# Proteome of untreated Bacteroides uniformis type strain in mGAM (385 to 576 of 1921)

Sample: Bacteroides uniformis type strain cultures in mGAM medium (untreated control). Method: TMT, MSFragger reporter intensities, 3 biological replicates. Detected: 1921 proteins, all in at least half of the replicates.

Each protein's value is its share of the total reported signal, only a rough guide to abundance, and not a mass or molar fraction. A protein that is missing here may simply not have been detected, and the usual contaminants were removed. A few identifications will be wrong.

Ion-translocating oxidoreductase complex subunit B (rnfB) [A7V5B3]: 520 ppm; 3-methyl-2-oxobutanoate hydroxymethyltransferase (panB) [A7V322]: 520 ppm; Biotin-requiring enzyme (BACUNI_01195) [A7V0V9]: 520 ppm; Galactowaldenase (BACUNI_04350) [A7V9S4]: 520 ppm; Kinase, PfkB family (BACUNI_01828) [A7V2N6]: 510 ppm; Cell surface protein (BACUNI_00842) [A7UZV7]: 510 ppm; Cell division protein FtsA (ftsA) [A7V8F5]: 510 ppm; Tricorn protease homolog (BACUNI_03723) [A7V806]: 510 ppm; 2-oxoacid:ferredoxin/flavodoxin oxidoreductase, gamma subunit (BACUNI_01372) [A7V1D4]: 510 ppm; Peptidase Do (BACUNI_04323) [A7V9P8]: 500 ppm; 1,4-alpha-glucan branching enzyme (BACUNI_00721) [A7UZJ3]: 500 ppm; O-Glycosyl hydrolase family 30 (BACUNI_00150) [A7UXY0]: 500 ppm; nicotinate-nucleotide diphosphorylase (carboxylating) (nadC) [A7V9L6]: 490 ppm; DUF4494 domain-containing protein (BACUNI_04366) [A7V9U0]: 490 ppm.
Aspartate carbamoyltransferase (pyrB) [A7V581]: 490 ppm; Efflux transporter, outer membrane factor lipoprotein, NodT family (BACUNI_01011) [A7V0C6]: 490 ppm; Epidermal growth-factor receptor (EGFR) L domain protein (BACUNI_02895) [A7V5N5]: 490 ppm; Orotate phosphoribosyltransferase (pyrE) [A7UYR3]: 490 ppm; 3-oxoacyl-[acyl-carrier-protein] synthase 2 (fabF) [A7V0A8]: 490 ppm; TonB-linked outer membrane protein, SusC/RagA family (BACUNI_00043) [A7UXM5]: 490 ppm; Na(+)-translocating NADH-quinone reductase subunit C (nqrC) [A7V407]: 490 ppm; Ion-translocating oxidoreductase complex subunit C (rnfC) [A7V5B2]: 490 ppm; Alpha-2-macroglobulin family protein (BACUNI_03643) [A7V7S8]: 480 ppm; Zinc-dependent metalloprotease (BACUNI_01230) [A7V0Z4]: 480 ppm; Peptidase family M49 (BACUNI_01122) [A7V0N6]: 480 ppm; DUF2961 domain-containing protein (BACUNI_04070) [A7V8Z9]: 480 ppm; RagB/SusD family nutrient uptake outer membrane protein (BACUNI_03777) [A7V860]: 480 ppm; TonB-dependent receptor plug domain protein (BACUNI_02921) [A7V5R1]: 470 ppm.
DEAD/DEAH box helicase (BACUNI_01055) [A7V0H0]: 470 ppm; 30S ribosomal protein S14 (rpsN) [A7UZR7]: 470 ppm; Ribosome-binding ATPase YchF (ychF) [A7UY37]: 470 ppm; 30S ribosomal protein S21 (rpsU) [A7UZU9]: 470 ppm; UDP-N-acetylglucosamine--N-acetylmuramyl-(pentapeptide) pyrophosphoryl-undecaprenol N-acetylglucosamine transferase (murG) [A7V8F2]: 470 ppm; DUF1460 domain-containing protein (BACUNI_02947) [A7V5T8]: 460 ppm; Beta-ketoacyl-[acyl-carrier-protein] synthase III (fabH) [A7V5Z3]: 460 ppm; MORN repeat protein (BACUNI_02730) [A7V571]: 460 ppm; DUF4468 domain-containing protein (BACUNI_04454) [A7VA27]: 460 ppm; DNA-directed RNA polymerase subunit omega (BACUNI_00566) [A7UZ40]: 460 ppm; GDP-mannose 4,6-dehydratase (gmd) [A7V3K6]: 460 ppm; Multifunctional fusion protein (bioA) [A7V9G2]: 460 ppm; TonB-linked outer membrane protein, SusC/RagA family (BACUNI_03597) [A7V7N2]: 460 ppm; 3-deoxy-8-phosphooctulonate synthase (kdsA) [A7V4W9]: 460 ppm.
Thiamine pyrophosphate enzyme, C-terminal TPP binding domain protein (BACUNI_04024) [A7V8V3]: 450 ppm; Metallo-beta-lactamase domain protein (BACUNI_03580) [A7V7L5]: 450 ppm; Peptide chain release factor 2 (prfB) [A7V8B9]: 450 ppm; ATP synthase gamma chain (atpG) [A7V597]: 450 ppm; Lipoprotein (BACUNI_02491) [A7V4I3]: 450 ppm; Peptidase dimerization domain protein (BACUNI_01689) [A7V299]: 450 ppm; ATP synthase subunit b (atpF) [A7V5A0]: 450 ppm; SusD family protein (BACUNI_00151) [A7UXY1]: 450 ppm; methylmalonyl-CoA mutase (mutA) [A7V2A4]: 450 ppm; Uronate isomerase (uxaC) [A7UZD2]: 450 ppm; DEAD/DEAH box helicase (BACUNI_00650) [A7UZC3]: 440 ppm; Flotillin-like protein FloA (floA) [A7V1R4]: 440 ppm; Putative mannose-1-phosphate guanylyltransferase/mannose-6-phosphate isomerase (BACUNI_00296) [A7UYC4]: 440 ppm; Peptidase, M48 family (BACUNI_02034) [A7V390]: 440 ppm.
Histidine triad domain protein (BACUNI_00294) [A7UYC3]: 440 ppm; Hemolysin (BACUNI_03855) [A7V8D7]: 440 ppm; SusD family protein (BACUNI_02346) [A7V445]: 430 ppm; Putative ATP synthase, subunit E (BACUNI_01803) [A7V2L1]: 430 ppm; Transporter, major facilitator family protein (BACUNI_01354) [A7V1B6]: 430 ppm; histidine kinase (BACUNI_00578) [A7UZ52]: 430 ppm; DUF4252 domain-containing protein (BACUNI_00944) [A7V059]: 420 ppm; CoA binding domain protein (BACUNI_04073) [A7V902]: 420 ppm; DUF4836 family protein (BACUNI_01550) [A7V1W2]: 420 ppm; Pirin family protein (BACUNI_04452) [A7VA25]: 420 ppm; Acyl carrier protein (acpP) [A7V0A7]: 410 ppm; AMP-binding enzyme (BACUNI_00432) [A7UYQ8]: 410 ppm; RNA methyltransferase, TrmH family, group 3 (BACUNI_04376) [A7V9V0]: 410 ppm; dTDP-glucose 4,6-dehydratase (rfbB) [A7V228]: 410 ppm.
Beta-galactosidase (BACUNI_03332) [A7V6W9]: 410 ppm; Riboflavin synthase, alpha subunit (ribE) [A7V9Q4]: 410 ppm; 2,3-bisphosphoglycerate-dependent phosphoglycerate mutase (gpmA) [A7V2M3]: 400 ppm; AP endonuclease, family 2 (BACUNI_00950) [A7V065]: 400 ppm; ATP-dependent Clp protease proteolytic subunit (clpP) [A7V604]: 400 ppm; ParB-like protein (BACUNI_03667) [A7V7V1]: 400 ppm; Transcriptional regulator, AsnC family (BACUNI_04099) [A7V928]: 400 ppm; DUF3836 domain-containing protein (BACUNI_01103) [A7V0L8]: 400 ppm; Glycosyl hydrolase-like 10 domain-containing protein (BACUNI_01178) [A7V0U2]: 400 ppm; SusD family protein (BACUNI_03782) [A7V865]: 400 ppm; tryptophan synthase (BACUNI_04567) [A7VAD6]: 400 ppm; DUF1573 domain-containing protein (BACUNI_03642) [A7V7S7]: 400 ppm; Glycerophosphodiester phosphodiesterase family protein (BACUNI_01885) [A7V2U3]: 400 ppm; Oxidoreductase, NAD-binding domain protein (BACUNI_03124) [A7V6B1]: 400 ppm.
O-acetylhomoserine aminocarboxypropyltransferase/cysteine synthase (BACUNI_01325) [A7V187]: 400 ppm; Alpha amylase, catalytic domain protein (BACUNI_01213) [A7V0X7]: 400 ppm; Peptidase, S9A/B/C family, catalytic domain protein (BACUNI_02780) [A7V5C1]: 390 ppm; Protein GrpE (grpE) [A7V3E1]: 390 ppm; Glycosyl hydrolase, family 57 (BACUNI_03400) [A7V737]: 390 ppm; Signal peptide peptidase SppA, 67K type (sppA) [A7V4H2]: 390 ppm; Antibiotic biosynthesis monooxygenase (BACUNI_01556) [A7V1W7]: 390 ppm; SusD family protein (BACUNI_01232) [A7V0Z6]: 380 ppm; Methionine aminopeptidase (map) [A7UZQ9]: 380 ppm; TonB-linked outer membrane protein, SusC/RagA family (BACUNI_00196) [A7UY25]: 380 ppm; Amidophosphoribosyltransferase (BACUNI_01473) [A7V1N5]: 380 ppm; Glutamine-dependent NAD(+) synthetase (nadE) [A7V1D9]: 380 ppm; Alpha amylase, catalytic domain protein (BACUNI_01214) [A7V0X8]: 380 ppm; Putative prephenate dehydrogenase (BACUNI_03264) [A7V6Q1]: 370 ppm.
UDP-N-acetylmuramoyl-L-alanyl-D-glutamate--2,6-diaminopimelate ligase (murE) [A7V8E8]: 370 ppm; Biotin carboxyl carrier protein of acetyl-CoA carboxylase (BACUNI_01461) [A7V1M3]: 370 ppm; Fe/B12 periplasmic-binding domain-containing protein (BACUNI_04576) [A7VAE5]: 370 ppm; N-acetyl-gamma-glutamyl-phosphate reductase (argC) [A7UYQ3]: 370 ppm; Peptide chain release factor 3 (prfC) [A7V0V3]: 370 ppm; Peptidase, U32 family (BACUNI_04154) [A7V981]: 370 ppm; DUF1015 domain-containing protein (BACUNI_02196) [A7V3P7]: 360 ppm; Cytochrome C biogenesis protein transmembrane region (BACUNI_04622) [A7VAJ1]: 360 ppm; DNA-directed DNA polymerase (BACUNI_03740) [A7V823]: 360 ppm; Putative alpha-1,2-mannosidase (BACUNI_02645) [A7V4Y7]: 360 ppm; Endonuclease MutS2 (mutS2) [A7VAB6]: 360 ppm; Acyltransferase (BACUNI_00455) [A7UYS9]: 360 ppm; Peptidase, S9A/B/C family, catalytic domain protein (BACUNI_04166) [A7V993]: 360 ppm; Outer membrane protein (BACUNI_04688) [A7VAQ6]: 350 ppm.
Oxidoreductase, short chain dehydrogenase/reductase family protein (BACUNI_02182) [A7V3N4]: 350 ppm; TonB-dependent receptor (BACUNI_04579) [A7VAE8]: 350 ppm; PPIC-type PPIASE domain protein (BACUNI_03021) [A7V610]: 350 ppm; Outer membrane assembly lipoprotein YfiO (yfiO) [A7UZ41]: 350 ppm; Putative ATP synthase F1, epsilon subunit (BACUNI_01397) [A7V1F9]: 350 ppm; ATP synthase subunit delta (atpH) [A7V599]: 350 ppm; Phosphatidylglycerol lysyltransferase C-terminal domain-containing protein (BACUNI_00220) [A7UY49]: 350 ppm; Cysteine--tRNA ligase (cysS) [A7V0B5]: 340 ppm; Peptidase, S41 family (BACUNI_04139) [A7V966]: 340 ppm; TonB-dependent receptor (BACUNI_01639) [A7V250]: 340 ppm; DHH family protein (BACUNI_03295) [A7V6T3]: 340 ppm; Glycosyl hydrolase family 3 N-terminal domain protein (BACUNI_00919) [A7V034]: 340 ppm; Peptidyl-prolyl cis-trans isomerase (BACUNI_04097) [A7V926]: 340 ppm; Glyoxalase family protein (BACUNI_04455) [A7VA28]: 340 ppm.
Creatinase (BACUNI_01591) [A7V202]: 330 ppm; Smr domain-containing protein (BACUNI_03303) [A7V6U0]: 330 ppm; Methylmalonyl-CoA epimerase (mce) [A7V1M0]: 330 ppm; DUF2723 domain-containing protein (BACUNI_04193) [A7V9C0]: 330 ppm; Nitroreductase family protein (BACUNI_01740) [A7V2E9]: 330 ppm; Sulfate adenylyltransferase subunit 2 (cysD) [A7V1A2]: 330 ppm; Cupin domain protein (BACUNI_00431) [A7UYQ7]: 330 ppm; Aminopeptidase (BACUNI_02303) [A7V404]: 330 ppm; Fructose-1,6-bisphosphatase class 3 (fbp) [A7V3K0]: 330 ppm; Peptide chain release factor 1 (prfA) [A7V7A8]: 330 ppm; Gamma-glutamyl phosphate reductase (proA) [A7UYS5]: 330 ppm; TonB-dependent receptor (BACUNI_02913) [A7V5Q3]: 320 ppm; histidine kinase (BACUNI_03944) [A7V8M5]: 320 ppm; DNA mismatch repair protein MutS (mutS) [A7UY14]: 320 ppm.
adenosylhomocysteine nucleosidase (mtnN) [A7V8X7]: 320 ppm; Pyridoxine 5'-phosphate synthase (pdxJ) [A7V6N2]: 320 ppm; Aminotransferase, class I/II (BACUNI_00099) [A7UXT0]: 320 ppm; UDP-glucose 6-dehydrogenase (BACUNI_00652) [A7UZC5]: 310 ppm; Hypoxanthine phosphoribosyltransferase (hpt) [A7V793]: 310 ppm; Peptidase, S41 family (BACUNI_03416) [A7V753]: 310 ppm; HpaII restriction endonuclease (BACUNI_02209) [A7V3R0]: 310 ppm; Efflux ABC transporter, permease protein (BACUNI_01956) [A7V315]: 310 ppm; Excinuclease ABC, A subunit (uvrA) [A7V0U0]: 310 ppm; DUF4290 domain-containing protein (BACUNI_01579) [A7V1Z0]: 310 ppm; deoxyribose-phosphate aldolase (deoC) [A7V0L5]: 310 ppm; Bacterial toxin RNase RnlA/LsoA DBD domain-containing protein (BACUNI_03223) [A7V6L0]: 310 ppm; NADH-quinone oxidoreductase subunit C/D (nuoC) [A7V7Q3]: 310 ppm; Argininosuccinate lyase (argH) [A7UYR1]: 300 ppm.
DUF3869 domain-containing protein (BACUNI_02040) [A7V396]: 300 ppm; ABC transporter, ATP-binding protein (BACUNI_00954) [A7V069]: 300 ppm; MazG nucleotide pyrophosphohydrolase domain protein (BACUNI_01099) [A7V0L4]: 300 ppm; LysM domain protein (BACUNI_00563) [A7UZ37]: 300 ppm; Glycosyltransferase, group 1 family protein (BACUNI_02254) [A7V3V5]: 300 ppm; Putative bacteriocin export ABC transporter, lactococcin 972 group (BACUNI_01958) [A7V316]: 300 ppm; Outer membrane insertion signal domain protein (BACUNI_01384) [A7V1E6]: 300 ppm; 4-deoxy-L-threo-5-hexosulose-uronate ketol-isomerase (kduI) [A7V7N7]: 300 ppm; era [A7V5Z4]: 300 ppm; HlyD family efflux transporter periplasmic adaptor subunit (BACUNI_01927) [A7V2Y5]: 300 ppm; Nitroreductase domain-containing protein (BACUNI_00943) [A7V058]: 300 ppm; Aminotransferase, class I/II (BACUNI_04246) [A7V9H1]: 300 ppm; Tetratricopeptide repeat protein (BACUNI_00722) [A7UZJ4]: 300 ppm; Aminomethyltransferase (gcvT) [A7V1N3]: 300 ppm.
phosphoserine phosphatase (serB) [A7UZC2]: 300 ppm; LemA family protein (BACUNI_03471) [A7V7A6]: 300 ppm; Glycosyl hydrolase family 32 (BACUNI_01155) [A7V0R9]: 300 ppm; Single-stranded-DNA-specific exonuclease RecJ (recJ) [A7V6Q9]: 290 ppm; Chromosome segregation protein SMC (BACUNI_03131) [A7V6B8]: 290 ppm; PUA domain-containing protein (BACUNI_01545) [A7V1V7]: 290 ppm; DUF4136 domain-containing protein (BACUNI_00388) [A7UYL6]: 290 ppm; Acetyl xylan esterase (AXE1) (BACUNI_03144) [A7V6D1]: 290 ppm; DNA polymerase III subunit gamma/tau (dnaX) [A7UXX5]: 290 ppm; NAD dependent epimerase/dehydratase family protein (BACUNI_04388) [A7V9W2]: 290 ppm; Elongation factor 4 (lepA) [A7V3Y3]: 290 ppm; RND transporter, HAE1 family (BACUNI_01396) [A7V1F8]: 290 ppm; 23S rRNA (Uracil-5-)-methyltransferase RumA (rumA) [A7V425]: 290 ppm; Efflux transporter, RND family, MFP subunit (BACUNI_00761) [A7UZN0]: 290 ppm.
DegT/DnrJ/EryC1/StrS aminotransferase family protein (BACUNI_02236) [A7V3T7]: 280 ppm; AMP-binding enzyme (BACUNI_02151) [A7V3K3]: 280 ppm; Carbohydrate kinase PfkB domain-containing protein (BACUNI_01050) [A7V0G5]: 280 ppm; Signal peptidase I (lepB) [A7V0F0]: 280 ppm; FeS assembly protein SufD (sufD) [A7UYA7]: 280 ppm; Quinolinate synthase (nadA) [A7UYU5]: 280 ppm; Signal recognition particle receptor FtsY (ftsY) [A7V338]: 280 ppm; Iron-sulfur cluster carrier protein (mrp) [A7V6A6]: 280 ppm; Peptidase family M3 (BACUNI_03413) [A7V750]: 280 ppm; P-type Ca(2+) transporter (BACUNI_03939) [A7V8M0]: 280 ppm.